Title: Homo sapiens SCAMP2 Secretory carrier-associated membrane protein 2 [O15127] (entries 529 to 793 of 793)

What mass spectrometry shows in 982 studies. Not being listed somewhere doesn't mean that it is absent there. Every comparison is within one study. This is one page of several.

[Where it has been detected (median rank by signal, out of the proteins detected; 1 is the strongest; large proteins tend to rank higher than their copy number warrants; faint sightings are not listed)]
• low-grade serous ovarian carcinoma cell lines; rank 3600 of 5500 (1 study)
• NALM-6 cells; rank 4500 of 8100 (1 study)
• bone marrow mesenchymal stem cells; rank 3700 of 5500 (2 studies, 2500 to 4800)
• A549-hACE2 cells (Homo sapiens with Severe acute respiratory syndrome coronavirus 2); rank 4000 of 6700 (1 study)
• mesangial cells; rank 4100 of 6800 (1 study)
• kidney tubulointerstitium; rank 4100 of 6800 (1 study)
• JeKo-1 cells; rank 3700 of 5500 (1 study)
• medulloblastoma tumor; rank 4500 of 8300 (1 study)
• BJ-5ta cells; rank 4000 of 6400 (1 study)
• A-498 cells; rank 4300 of 7400 (1 study)
• A549-hACE2 cells; rank 4100 of 6700 (1 study)
• pluripotent stem cells; rank 3800 of 5600 (1 study)
• organotypic epidermis; rank 4100 of 6700 (1 study)
• 293T cells (Homo sapiens with Severe acute respiratory syndrome coronavirus 2); rank 4400 of 7600 (1 study)
• astrocytes (Homo sapiens with Severe acute respiratory syndrome coronavirus 2); rank 3800 of 5600 (1 study)
• embryoid bodies; rank 4300 of 7200 (1 study)
• medulloblastoma; rank 4500 of 7700 (2 studies)
• KM12L4a cells; rank 3800 of 5600 (1 study)
• MRC-5 cells (Homo sapiens with Simian adenovirus Y25 with Severe acute respiratory syndrome coronavirus 2); rank 3900 of 5900 (1 study)
• MRC-5 cells; rank 3900 of 5900 (1 study)
• induced neurons; rank 4800 of 8700 (2 studies, 4700 to 4800)
• myocardium; rank 4000 of 6000 (1 study)
• Merkel cell carcinoma xenograft tumor (Homo sapiens with Mus musculus); rank 5400 of 11000 (1 study)
• MD55A3 cells; rank 4500 of 7700 (1 study)
• soleus muscle; rank 4000 of 5800 (1 study)
• HCCLM3 cells; rank 4000 of 5800 (1 study)
• synovial membrane; rank 4500 of 7000 (1 study)
• iPSC-derived retinal pigment epithelium; rank 4700 of 7600 (1 study)
• GP2d cells; rank 4500 of 6700 (1 study)
• HPAC cells; rank 4300 of 6100 (1 study)
• fibroblasts (Homo sapiens with human cytomegalovirus); rank 4500 of 6600 (1 study)
• 1BR3-hTERT cells; rank 4800 of 7400 (1 study)
• D283 Med cells; rank 5600 of 9600 (1 study)
• fibroblasts (Homo sapiens with Murine respirovirus); rank 4900 of 7300 (1 study)
• HFFF-TERT fibroblasts (Homo sapiens with Human betaherpesvirus 5); rank 5100 of 7800 (1 study)
• RC-K8 cells; rank 5100 of 7800 (1 study)
• giant cell tumor of bone cells; rank 4900 of 7000 (1 study)
• OCI-Ly1 cells; rank 5400 of 7900 (1 study)
• prefrontal cortex; rank 5900 of 8500 (1 study)

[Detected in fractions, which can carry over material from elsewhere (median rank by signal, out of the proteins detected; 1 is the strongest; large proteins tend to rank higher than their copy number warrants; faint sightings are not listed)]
• ARPE-19 cells, late endosomes; rank 130 of 2400 (1 study)
• MDA-MB-231 cells, membranes; rank 210 of 4300 (1 study)
• MRC-5 cells, membranes; rank 170 of 2800 (1 study)
• rhabdomyosarcoma cells, membranes; rank 220 of 4500 (1 study)
• myoblasts, membranes; rank 180 of 3000 (1 study)
• ARPE-19 cells, early endosomes; rank 170 of 2600 (1 study)
• neuroblastoma xenograft, plasma membrane; rank 240 of 4300 (1 study)
• SK-N-AS cells, plasma membrane; rank 250 of 4400 (1 study)
• NLF cells, plasma membrane; rank 300 of 4300 (1 study)
• HL-60 cells, SMA-resistant membranes; rank 170 of 1400 (1 study)
• glioblastoma cells, mitochondria-associated membranes; rank 410 of 7500 (1 study)
• A549 cells, early endosomes (Homo sapiens with Influenza A virus); rank 410 of 7400 (1 study)
• SK-N-BE(2)-C cells, plasma membrane; rank 340 of 4900 (1 study)
• IMR-5 cells, plasma membrane; rank 370 of 4500 (1 study)
• Kelly cells, plasma membrane; rank 320 of 3400 (1 study)
• NBL-S cells, plasma membrane; rank 400 of 4800 (1 study)
• THP-1 macrophages, lipid droplets; rank 230 of 1600 (1 study)
• SH-SY5Y cells, plasma membrane; rank 430 of 4600 (1 study)
• A549 cells, late endosomes (Homo sapiens with Influenza A virus); rank 560 of 7200 (1 study)
• lung adenocarcinoma cell lines, membranes; rank 310 of 2200 (1 study)
• NGP cells, plasma membrane; rank 500 of 5500 (1 study)
• wound fluid, peptide fraction (<30 kDa filtrate); rank 200 of 840 (1 study)
• P493-6 cells, membranes; rank 420 of 2700 (1 study)
• umbilical vein endothelial cells, mitochondria (Homo sapiens with Acinetobacter baumannii); rank 450 of 2600 (1 study)
• NCI-H358 tumoroids, extracellular matrix extract; rank 480 of 2500 (1 study)
• SHEP21N cells, membranes; rank 550 of 3200 (1 study)
• blood plasma, extracellular vesicles; rank 530 of 2700 (2 studies, 320 to 750)
• NB-EBC1 cells, plasma membrane; rank 780 of 5000 (1 study)
• C91/PL cells, virions (Homo sapiens with Human T-lymphotropic virus 1); rank 520 of 2100 (1 study)
• PLB-985 cells, extracellular vesicles; rank 450 of 1500 (1 study)
• HEK293T cells, lysosomes; rank 640 of 2700 (1 study)
• HEK293 cells, exported nanoparticle-condensate complexes; rank 620 of 2500 (1 study)
• ascites, extracellular vesicles; rank 680 of 2900 (1 study)
• Jurkat cells, extracellular vesicles; rank 750 of 3600 (1 study)
• HEK293T cells, extracellular vesicles; rank 580 of 2100 (2 studies, 570 to 580)
• NCCIT cells, membranes; rank 740 of 3400 (1 study)
• 16HBE14o- cells, microvesicles; rank 800 of 3800 (1 study)
• Caco-2 cells, membranes; rank 680 of 2600 (1 study)
• NCI-H358 cells in decellularized lung scaffold, extracellular matrix extract (Homo sapiens with Rattus norvegicus); rank 740 of 3000 (1 study)
• induced pluripotent stem cells, mitochondria-enriched membranes; rank 780 of 3300 (1 study)
• IMR-90 cells, soluble fraction; rank 1200 of 7100 (1 study)
• umbilical vein endothelial cells, mitochondria; rank 790 of 2900 (1 study)
• virions (Zaire ebolavirus with Homo sapiens); rank 850 of 3300 (1 study)
• PNT2 cells, membranes; rank 860 of 3000 (1 study)
• K562 cells, mitochondria; rank 900 of 3100 (1 study)
• HEK293 cells, soluble fraction; rank 1100 of 4200 (1 study)
• cerebral cortex, microvessels; rank 1300 of 6100 (1 study)
• U2OS cells, mitochondrial membranes; rank 1000 of 3600 (1 study)
• LAPC-4 cells, extracellular vesicles; rank 1300 of 5600 (1 study)
• HCT116 cells, membranes; rank 1100 of 3800 (1 study)
• BEAS-2B cells, cytoplasm; rank 1100 of 3800 (1 study)
• 16HBE14o- cells, microvesicles (Homo sapiens with Mycobacteroides abscessus); rank 1200 of 4500 (1 study)
• K562 cells, NP-40-soluble fraction; rank 1400 of 5400 (1 study)
• IMR-90 cells, insoluble fraction; rank 1600 of 7300 (1 study)
• engineered vascular tissue, soluble extract; rank 2200 of 8100 (1 study)

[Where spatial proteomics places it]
• Golgi apparatus, including endosome and lysosome; HCC827 cells, MCF7 cells, NCI-H322 cells, U251 cells
• plasma membrane (UniProt gives Golgi and recycling endosome membrane); MRC-5 cells, fibroblasts, THP-1 cells
• cytoplasm (UniProt gives Golgi and recycling endosome membrane); MRC-5 cells

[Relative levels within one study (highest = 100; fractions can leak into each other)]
• HCC1599 cells 100, SUM185PE cells 97, MDA-MB-231 cells 80, HCC1937 cells 71, down to MDA-MB-453 cells 46
• Kupffer cells 100, hepatic stellate cells 41, hepatocytes 34, liver sinusoidal endothelial cells 22
• ML-2 cells 100, Mono-Mac-6 cells 71, U-937 cells 63, MM6 cells 57, down to EOL-1 cells 25
• COG-LL-355h cells 100, TALL-104 cells 74, COG-LL-394h cells 69, CCRF-SB cells 67, down to DND-41 cells 28
• SU.86.86 cells 100, COR-L24 cells 83, TT cells 56, KYSE-270 cells 48
• CAL-33 cells 100, HEK293T cells 80, Jurkat cells 73, SK-N-AS cells 48
• Huh7 cells 100, SNU-387 cells 85, HuH-6 cells 82, HuH-1 cells 63, down to HLE cells 21
• MCF7 cells 100, LPS141 cells 52, A431 cells 47, NCI-H2030 cells 43, down to BLM cells 25
• Panc 10.05 cells 100, AsPC-1 cells 53, SW1990 cells 50, PANC-1 cells 35, down to MIA PaCa-2 cells 20
• Huh7 cells 100, SNU-387 cells 85, Huh-6 cells 83, HuH-1 cells 64, down to HLE cells 21
• fractions of HEK293T cells: REEP5-positive ER membrane vesicles 100, microsomes 63, whole 40

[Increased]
• 6 Gy irradiation (48 h) vs untreated, in PBRM1 knockout cells [human 1BR3-hTERT immortalized fibroblasts]: 1.4× (n=2)
• ITM2B knockdown vs control [migrasomes purified from human 786-O renal carcinoma cells]: 1.8× (n=3)
• dBET6-resistant vs parental [human A1847 ovarian cancer cells]: 2.7× (n=4)
• RTCB knockout vs non-targeting control, both pre-treated with interferon alpha [human A549 lung adenocarcinoma cells pre-treated with interferon alpha]: 1.6× (n=4)
• 1% O2 vs 20% O2 for 7 days [primary human coronary artery endothelial cells cultured for 7 days]: 1.6× (n=5)
• Torin plus ATR inhibitor vs Torin alone [cultured human cells (FamB set)]: 1.4× (n=4)
• STM METTL3 inhibitor vs DMSO [cultured human cells]: 1.4× (n=4)
• embryoid body differentiation vs undifferentiated stem cells [embryoid bodies differentiated from human HS980 embryonic stem cells vs human HS980 embryonic stem cells]: 1.7× (n=3)
• cerebral amyloid angiopathy vs non-demented controls (Braak 0-3) [frontal cortex tissue homogenates from human donors]: 1.7× (n=5)
• serum-free substitute vs fetal bovine serum at seeding, 1 week culture [3D spheroids of primary human hepatocytes]: 1.6× (n=4)
• sodium butyrate (0.5 mM, 5 days) vs undifferentiated [human HL-60 clone 15 cells]: 2.2× (n=4)
• sodium butyrate plus IL-5 (5 days) vs undifferentiated [human HL-60 clone 15 cells]: 2.1× (n=4)
• Torin2 (24 h) vs DMSO [human HMC3 microglial cells]: 1.5× (n=3)
• MERS-CoV infection (24 h) vs mock [human Huh7 hepatoma cells]: 1.6× (n=3)
• induced hepatocytes vs iPSCs, both control [induced hepatocytes differentiated from human iPSCs in culture vs human induced pluripotent stem cells]: 4.2× (n=5)
• JC polyomavirus infection (day 21) vs mock infection [small extracellular vesicles from the supernatant of human iPSC-derived astrocytes]: 1.5× (n=4)
• JC polyomavirus infection (day 28) vs mock infection [small extracellular vesicles from the supernatant of human iPSC-derived astrocytes]: 2× (n=4)
• day 17 of differentiation vs day 0 [human induced pluripotent stem cells differentiated into keratinocytes in culture]: 3× (n=5)
• day 4 of differentiation vs day 0 iPSCs [human Ff-I01 iPSCs differentiated into hepatocyte-like cells in 2D culture]: 1.4× (n=2)
• day 7 of differentiation vs day 0 iPSCs [human Ff-I01 iPSCs differentiated into hepatocyte-like cells in 2D culture]: 2× (n=3)
• day 9 of differentiation vs day 0 iPSCs [human Ff-I01 iPSCs differentiated into hepatocyte-like cells in 2D culture]: 1.9× (n=3)
• day 11 of differentiation vs day 0 iPSCs [human Ff-I01 iPSCs differentiated into hepatocyte-like cells in 2D culture]: 3.1× (n=3); this study has 3 more such comparisons
• ATP6V1E1 knockdown vs non-targeting control [lysosomes isolated by Lyso-IP from human K562 CRISPRi cells (total lysosomal extract)]: 1.5× (n=3)
• 50 µM forskolin (24 h) vs ethanol solvent control [human KGN granulosa tumor cells]: 1.8× (n=3)
• differentiation day 3 (72 h) vs proliferating myoblasts (day -1) [immortalized human KM155C25 skeletal muscle satellite cells]: 1.5× (n=3)
• differentiation day 4 (96 h) vs proliferating myoblasts (day -1) [immortalized human KM155C25 skeletal muscle satellite cells]: 1.5× (n=3)
• hepatocellular carcinoma tumor vs adjacent non-tumor tissue [liver tissue from patients with hepatocellular carcinoma]: 2× (n=124)
• hepatocellular carcinoma tumor vs matched adjacent non-tumor tissue [liver tissue of hepatocellular carcinoma patients]: 2.4× (n=8)
• lymphocyte-rich hepatocellular carcinoma vs adjacent normal tissue [formalin-fixed paraffin-embedded liver tissue from patients with hepatocellular carcinoma]: 1.7× (n=13)
• 10 nM R1881 vs ethanol vehicle [human LNCaP cells grown in charcoal-stripped serum medium]: 2× (n=3)
• co-culture with neural progenitor cells vs spheroids alone [human MCF-7 breast cancer cells FACS-sorted from 3D spheroids]: 1.3× (n=4)
• palbociclib (7 days) vs DMSO, in serum-containing medium [human MDA-MB-231 breast cancer cells]: 1.3× (n=2)
• palbociclib (7 days) vs DMSO, serum-free medium for the last 24 h [human MDA-MB-231 breast cancer cells]: 1.4× (n=3)
• radioresistant vs parental (radiosensitive) [human MDA-MB-231 triple-negative breast cancer cells]: 1.9× (n=3)
• formalin-fixed paraffin-embedded vs fresh frozen preservation [WHO grade I meningioma tumour tissue from patients]: 1.5× (n=8)
• day 59 duct-like organoids vs day 13 pancreatic progenitors [pancreatic cells differentiated in vitro from human embryonic stem cell line HUES8]: 1.3× (n=3)
• 5 uM brequinar (7 days) vs DMSO [human PaTu-8902 pancreatic cancer cells]: 1.6× (n=3)
• retinoic acid in 10% FBS for 6 days vs undifferentiated [human SH-SY5Y neuroblastoma cells]: 2.5× (n=3)
• retinoic acid then retinoic acid plus TPA in 10% FBS for 6 days vs undifferentiated [human SH-SY5Y neuroblastoma cells]: 2.2× (n=3)
• 500 nM decitabine vs untreated [human SKOV3-IP1 ovarian cancer cells]: 1.8× (n=3)
• MZ1-resistant vs parental [human SUM159 breast cancer cells]: 2.2× (n=4)
• TNF plus cycloheximide (4 h) vs before treatment [culture supernatant of human THP-1 cells]: quantified only in 4 h (n=4)
• TNF plus cycloheximide (24 h) vs before treatment [culture supernatant of human THP-1 cells]: quantified only in 24 h (n=4)
• PMA-differentiated M0 macrophages vs undifferentiated THP-1 monocytes [PMA-differentiated human THP-1 macrophages vs human THP-1 cells]: 2.2× (n=3)
• temozolomide for 6 days vs untreated [human U251 glioblastoma cells under continuous temozolomide treatment]: 1.5× (n=5)
• U266 EVs vs MM.1s EVs [extracellular vesicles from human U266 multiple myeloma cells vs extracellular vesicles from human MM.1s multiple myeloma cells]: 3.2× (n=3)

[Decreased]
• 22Rv1 prostate cancer cells vs benign RWPE-1 cells, both in MEM [human 22Rv1 prostate cancer cells vs human RWPE-1 benign prostate epithelial cells]: 2.8× (n=3)
• gemcitabine (20 nM, 24 h) vs untreated [human A375 melanoma cells]: 1.9× (n=3)
• EBV infection (2 days) vs uninfected [primary B cells isolated from human peripheral blood and cultured]: 1.4× (n=3)
• EBV infection (4 days) vs uninfected [primary B cells isolated from human peripheral blood and cultured]: 1.9× (n=3)
• EBV infection (7 days) vs uninfected [primary B cells isolated from human peripheral blood and cultured]: 1.7× (n=3)
• EBV infection (14 days) vs uninfected [primary B cells isolated from human peripheral blood and cultured]: 1.5× (n=3)
• day 25 vs day 0 of differentiation [human cerebral organoids derived from stem cells]: 1.9× (n=4)
• day 43 vs day 0 of differentiation [human cerebral organoids derived from stem cells]: 2× (n=4)
• day 70 vs day 0 of differentiation [human cerebral organoids derived from stem cells]: 2.3× (n=4)
• day 120 vs day 0 of differentiation [human cerebral organoids derived from stem cells]: 2.4× (n=4)
• doxycycline-induced EWSR1-FLI1 knockdown vs untreated [human CHLA-10 Ewing sarcoma cells with doxycycline-inducible EWSR1-FLI1 shRNA]: 1.6× (n=3)
• colon tumour vs non-tumour mucosa [extracellular vesicles isolated from the interstitium of human colon tissue]: 1.9× (n=10)
• primary colorectal carcinoma vs normal adjacent mucosa [colon tissue of patients with metastatic colorectal cancer]: 3.6× (n=4)
• cortical organoids (IDMA medium) vs undifferentiated iPSCs [10-week cortical organoids differentiated from human induced pluripotent stem cells vs human induced pluripotent stem cells (UCLiOO017-A-1 line)]: quantified only in iPSC (n=3)
• 14 days of differentiation (PBS) vs undifferentiated [human neural stem cells differentiated in culture for 14 days vs human neural stem cells in culture]: 1.8× (n=3)
• MARCHF6 knockout vs non-targeting control [human HEK293T cells]: 1.5× (n=3)
• HNF4A DNA-binding domain deletion vs wild type, at day 9 [hepatic progenitor cells (day 9 of differentiation) derived from human embryonic stem cells]: 1.8× (n=4)
• HNF4A DNA-binding domain deletion vs wild type, at day 16 [immature hepatocytes (day 16 of differentiation) derived from human embryonic stem cells]: 2.5× (n=4)
• miR-940 overexpression vs control pre-miR transfection [human HT-1080 fibrosarcoma cells]: 2.7× (n=4)
• RSL3 vs vehicle (DMSO) [human HT-1080 fibrosarcoma cells]: 1.3× (n=3)
• day 12 vs day 0 of neuronal differentiation [H9 human embryonic stem cells differentiating into induced neurons by NGN2 induction]: 1.3× (n=2)
• day 7 of neuronal induction vs undifferentiated iPSCs [human iPSC-derived cells carrying doxycycline-inducible NGN2, cultured feeder-free]: 2× (n=3)
• day 14 of neuronal induction vs undifferentiated iPSCs [human iPSC-derived cells carrying doxycycline-inducible NGN2, cultured feeder-free]: 2.2× (n=3)
• iPSC 201B7 vs parental dermal fibroblasts [human induced pluripotent stem cells 201B7 vs human dermal fibroblasts HDF1388 in culture]: 2.1× (n=3)
• passage 0 vs day 17 of differentiation [human induced pluripotent stem cells differentiated into keratinocytes in culture]: 1.8× (n=5)
• day 7 of neuronal differentiation vs undifferentiated iPSCs [human KOLF2.1J iPSCs differentiated into neurons in culture]: 2.2× (n=5)
• day 10 of neuronal differentiation vs undifferentiated iPSCs [human KOLF2.1J iPSCs differentiated into neurons in culture]: 2.2× (n=5)
• day 14 of neuronal differentiation vs undifferentiated iPSCs [human KOLF2.1J iPSCs differentiated into neurons in culture]: 2.3× (n=5)
• day 21 of neuronal differentiation vs undifferentiated iPSCs [human KOLF2.1J iPSCs differentiated into neurons in culture]: 3× (n=5)
• day 28 of neuronal differentiation vs undifferentiated iPSCs [human KOLF2.1J iPSCs differentiated into neurons in culture]: 3.2× (n=5)
• imatinib-resistant ImR vs parental K562, both drug-free [human K562 chronic myeloid leukemia cells and their imatinib-resistant derivative ImR]: 1.4× (n=4)
• hepatocellular carcinoma vs intrahepatic cholangiocarcinoma on normal liver [fresh-frozen tumour tissue from patients with liver or bile duct cancers]: 1.9× (n=6)
• liver metastasis vs normal adjacent colon mucosa [liver tissue of patients with metastatic colorectal cancer vs colon tissue of patients with metastatic colorectal cancer]: 4.3× (n=4)
• LNCaP prostate cancer cells vs benign RWPE-1 cells, both in MEM [human LNCaP prostate cancer cells vs human RWPE-1 benign prostate epithelial cells]: 2.1× (n=3)
• CL1-5 cell line vs CL1-0 cell line [membrane proteins from human lung adenocarcinoma cell lines]: 2.1× (n=3)
• large cell neuroendocrine carcinoma vs adenocarcinoma [early-stage non-small cell lung cancer tumours]: 1.5× (n=10)
• cisplatin-resistant vs cisplatin-sensitive [human MDA-MB-231 triple-negative breast cancer cells]: 1.7× (n=3)
• Plasmax vs DMEM culture medium [human MDA-MB-231BR breast cancer cells]: quantified only in DMEM (n=3)
• M1 polarization (LPS + IFN-gamma) vs M2 polarization (IL-4 + IL-13) [in vitro polarized macrophages derived from blood monocytes of healthy donors]: 1.6× (n=3)
• pancreatoblastoma vs normal [formalin-fixed paraffin-embedded pancreas tissue from people]: 2× (n=9)
• PC3 prostate cancer cells vs benign RWPE-1 cells, both in MEM [human PC3 prostate cancer cells vs human RWPE-1 benign prostate epithelial cells]: 1.7× (n=3)
• postoperative leakage vs no leakage, day 1 after surgery [postoperative abdominal drain fluid from patients after pancreatic surgery]: 2.2× (n=14)
• chronic vs acute stimulation at day 6 [in vitro stimulated primary human T cells]: 2.1× (n=3)
• chronic vs acute stimulation at day 8 [in vitro stimulated primary human T cells]: 2× (n=3)
• Semliki Forest virus infection vs mock [human THP-1 cells]: 1.5× (n=4)
• TA shRNA knockdown vs wild type (10 days) [human WaGa Merkel cell carcinoma cells]: 1.6× (n=3)

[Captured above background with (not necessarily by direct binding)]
• HA-SARS-CoV-2 ORF3 pull-down vs control pull-down [anti-HA pull-downs from human A549 cells expressing HA-tagged viral proteins]: quantified only in SARS2 ORF3 (n=4)
• HA-SARS-CoV ORF3a pull-down vs control pull-down [anti-HA pull-downs from human A549 cells expressing HA-tagged viral proteins]: quantified only in SARS ORF3a (n=4)
• x-alk-IAA probe with UV vs DMSO vehicle [neutravidin pull-downs of clicked probe-labeled proteins from human epithelial cancer cells]: quantified only in x-alk-IAA UV (n=4)
• x-alk-IAA probe with UV vs without UV [neutravidin pull-downs of clicked probe-labeled proteins from human epithelial cancer cells]: quantified only in x-alk-IAA UV (n=4)
• V5-MOSPD2 pull-down vs untagged control pull-down [anti-V5 nanobody pull-downs from Toxoplasma gondii ME49-infected human foreskin fibroblasts]: quantified only in V5-MOSPD2 bait (n=2)
• CD47 pull-down vs control vector [anti-HA pull-downs from human glioblastoma cells]: quantified only in CD47 full length (n=3)
• Kir2.1 Δ314-315 mutant BioID vs transmembrane control BioID [BirA*-FLAG bait BioID streptavidin pull-downs from human Flp-In T-REx 293 cells]: quantified only in Kir2.1 mutant (n=3)
• SLC12A6 pull-down vs GFP-SH control pull-down [Strep-Tactin pull-downs from human HEK293 cells with doxycycline-induced tagged protein expression]: quantified only in SLC12A6 bait (n=2)
• SLC6A8 wild-type pull-down vs GFP alone [Strep-Tactin pull-downs from human HEK293 Jump-In cells expressing Strep-HA tagged bait]: quantified only in SLC6A8 WT (n=2)
• EGFP-MAST1 truncation mast27 pull-down vs EGFP alone [GFP-Trap pull-downs from human HEK293 cells overexpressing EGFP-tagged constructs]: 21× (n=3)
• EGFP-MAST1 truncation mast116 pull-down vs EGFP alone [GFP-Trap pull-downs from human HEK293 cells overexpressing EGFP-tagged constructs]: 22× (n=3)
• EGFP-MAST1 truncation mast168 pull-down vs EGFP alone [GFP-Trap pull-downs from human HEK293 cells overexpressing EGFP-tagged constructs]: 21× (n=3)
• ubiquitin pull-down vs empty beads [Strep-Tactin pull-downs from human HEK293T cell lysate]: quantified only in ubiquitin (n=3)
• ZDHHC15(Y184G) vs wild-type ZDHHC15, both labelled with 20-cPr probe [probe-labelled, click-enriched proteins from human HEK293T cells overexpressing ZDHHC15]: 3.3× (n=4)
• ZDHHC20(Y181G) vs wild-type ZDHHC20, both labelled with 18-Bz probe [probe-labelled, click-enriched proteins from human HEK293T cells overexpressing ZDHHC20]: 7.8× (n=4)
• ZDHHC7(L57G) vs wild-type ZDHHC7, both labelled with 20-Bz probe [probe-labelled, click-enriched proteins from human HEK293T cells overexpressing ZDHHC7]: 2.1× (n=4)
• FAM134C homodimer pull-down vs Venus fragments alone [anti-GFP pull-downs from human HEK293T cells transiently expressing split-Venus fragments]: quantified only in FAM134C homodimer (n=3)
• FAM134B BiCAP pull-down vs control vector pull-down [anti-GFP BiCAP pull-downs from human HEK293T cells co-expressing V1 and V2 constructs]: quantified only in FAM134B (n=3)
• FAM134B BiCAP pull-down vs control vector pull-down, both with Torin 1 [anti-GFP BiCAP pull-downs from human HEK293T cells co-expressing V1 and V2 constructs]: quantified only in FAM134B Torin (n=3)
• with hydroxylamine vs without hydroxylamine [acyl-biotin exchange pull-downs from human HEK293T cells]: 20× (n=2)
• alk-16 labelling vs DMSO, both hydroxylamine eluted [click chemistry streptavidin pull-downs (hydroxylamine eluted) from human HEK293T cells]: quantified only in alk-16 (n=3)
• TOMM22-FLAG pull-down vs empty vector pull-down [anti-FLAG pull-downs from mitochondria of human HEK293T cells]: 3.4× (n=4)
• hydroxylamine-treated vs no-hydroxylamine control, oleic acid-treated cells [acyl-biotin exchange pull-downs from human umbilical vein endothelial cells (HUVEC)]: quantified only in OA +HA (n=2)
• anti-G9a pull-down vs control IgG pull-down [immunoprecipitates from human induced pluripotent stem cells]: quantified only in G9a IP (n=3, technical repeats)
• pac-17-HDHA probe with UV vs without UV [primary human M2 macrophages differentiated from monocytes with M-CSF, probe pull-downs]: 2.2× (n=3)
• GFP-TSPN6 pull-down vs GFP alone [anti-GFP pull-downs from human MCF-7 cells overexpressing GFP-tagged proteins vs anti-GFP pull-downs from human MCF-7 cells overexpressing GFP]: 23× (n=4)
• Flag-UBL3 pull-down vs Flag-UBL3 C113/114A mutant pull-down [anti-FLAG pull-downs from human MDA-MB-231 cells]: quantified only in Flag-UBL3 (n=3)
• ZDHHC20(Y181G) vs wild-type ZDHHC20, both labelled with 18-Bz probe [probe-labelled, click-enriched proteins from human MDA-MB-231 cells overexpressing ZDHHC20]: quantified only in Y181G mutant (n=4)
• Ac4GalNAz-labelled pull-down vs vehicle (DMSO) pull-down [streptavidin pull-downs of newly synthesized extracellular matrix proteins from human NCI-H358 lung carcinoma cell tumoroids]: quantified only in tumoroid Ac4GalNAz (n=4)
• 673A-Ald probe pull-down vs DMSO no-probe control [streptavidin pull-downs from human cells with doxycycline-induced NRAS Q61R expression after 14 days of senescence induction]: 2.7× (n=4)
• 673A-MA probe pull-down vs DMSO no-probe control [streptavidin pull-downs from human cells with doxycycline-induced NRAS Q61R expression after 14 days of senescence induction]: 8× (n=4)
• StcE E447D pull-down vs unenriched lysate [StcE E447D mucin pull-downs from human OVCAR-3 ovarian cancer cell lysate vs human OVCAR-3 ovarian cancer cell lysate]: 28× (n=3)
• ZDHHC15(Y184G) vs wild-type ZDHHC15, both labelled with 20-cPr probe [probe-labelled, click-enriched proteins from human PANC-1 cells overexpressing ZDHHC15]: 3.6× (n=4)
• ZDHHC20(Y181G) vs wild-type ZDHHC20, both labelled with 18-Bz probe [probe-labelled, click-enriched proteins from human PANC-1 cells overexpressing ZDHHC20]: 5.5× (n=4)
• endocytosed biotinylated capture vs control capture, hypoxia [streptavidin pull-downs from patient-derived glioblastoma culture U3047MG]: quantified only in Endocytosed hypoxia (n=3)
• probe 2 vs Navtemadlin alone without probe [streptavidin-enriched proteins from human SJSA-1 cells photo-crosslinked with clickable probes]: quantified only in Probe 2 (n=4)
• surface-biotinylated capture vs control capture, hypoxia [streptavidin pull-downs from human U87MG glioma cells]: quantified only in Surface hypoxia (n=3)
• endocytosed biotinylated capture vs control capture, hypoxia [streptavidin pull-downs from human U87MG glioma cells]: quantified only in Endocytosed hypoxia (n=3)

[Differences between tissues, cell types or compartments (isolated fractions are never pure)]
• isolated cerebral vessels vs bulk cortical tissue [cortical brain tissue of healthy adult humans]: 7.4× higher (n=4)
• fibroblasts vs iPSCs [Homo sapiens]: 1.6× higher (n=3)
• nuclear vs cytoplasmic fraction, mock-infected [Homo sapiens foreskin fibroblasts]: 4.1× lower (n=3)
• microsomes vs cell lysate [human HEK293T cells expressing cleavable epitope-tagged REEP5]: 1.4× higher (n=3)
• microsomes vs cell lysate [human HEK293T cells expressing cleavable epitope-tagged SEC61b]: 2.2× higher (n=3)
• HLE cells vs PH5CH hepatocytes [Homo sapiens]: 2× lower (n=3)
• 100,000 g pellet vs 10,000 g pellet [extracellular vesicles from conditioned medium of human Jurkat cells]: 2.6× higher (n=3)
• nucleus vs cytosol [human neural stem cells]: 1.8× higher (n=4)
• stroma vs tumor epithelium [Homo sapiens]: 1.7× lower (n=15)
• SCC-25 cells vs HSC-6 cells [Homo sapiens]: 1.6× lower (n=3)
• skull vs pelvis [Homo sapiens]: 1.6× lower (n=15)
• extracellular vesicles vs whole cell lysate [Homo sapiens trophectoderm stem cells]: 1.9× higher (n=6)

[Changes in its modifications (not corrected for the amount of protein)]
• K95 ubiquitination (diGly remnant on lysine) (O15127): CCNF knockout vs wild type [human SH-SY5Y cells]: 1.6× higher (n=4)
• S305 phosphorylation (O15127): 10% serum (10 min) vs untreated [human HepG2 cells]: 88× lower (n=4)
• S311 phosphorylation (O15127): CRP-XL (10 µg/ml, 5 min) vs resting [washed blood platelets from healthy adult volunteers]: 4.7× higher (n=5)
• S319 phosphorylation (O15127): MitoQ vs untreated [human BE(2)-C MYCN-amplified neuroblastoma cells]: 3.2× higher (n=3)
• S319 phosphorylation (O15127): DPI vs untreated [human BE(2)-C MYCN-amplified neuroblastoma cells]: 2.7× higher (n=3)
• S319 phosphorylation (O15127): CRP-XL (10 µg/ml, 5 min) vs resting [washed blood platelets from healthy adult volunteers]: 1.7× higher (n=5)
• S319 phosphorylation (O15127): 10% serum (10 min) vs untreated [human HaCaT cells]: 2.3× higher (n=4)
• S319 phosphorylation (O15127): monkeypox virus infection (24 h) vs mock [human foreskin fibroblast HFF-1 cells]: quantified only in MPXV 24 h (n=5)
• S319 phosphorylation (O15127): overnight delay vs direct processing, both snap-frozen [mononuclear cells from acute myeloid leukemia patient blood, snap-frozen]: 6.8× higher (n=2)
• S319 phosphorylation (O15127): 10% serum (10 min) vs untreated [human ML-1 cells]: 2.2× higher (n=4)
• S319 phosphorylation (O15127): cisplatin for 24 h vs untreated, V5-CT45 cells [human OVCAR5 ovarian cancer cells]: 3.3× lower (n=4)
• S319 phosphorylation (O15127): DYRK1A(WT)-SFB overexpression vs parental [human RPE-1 retinal pigment epithelial cells]: 1.5× higher (n=4)
• S319 phosphorylation (O15127): kinase-dead DYRK1A(K188R)-SFB vs wild-type DYRK1A-SFB overexpression [human RPE-1 retinal pigment epithelial cells]: 1.6× lower (n=4)
• S320 phosphorylation (O15127): overnight delay vs direct processing, both snap-frozen [mononuclear cells from acute myeloid leukemia patient blood, snap-frozen]: 6.8× higher (n=2)
• S320 phosphorylation (O15127): okadaic acid vs untreated [human retinal pigment epithelial cells]: 1.4× higher (n=3)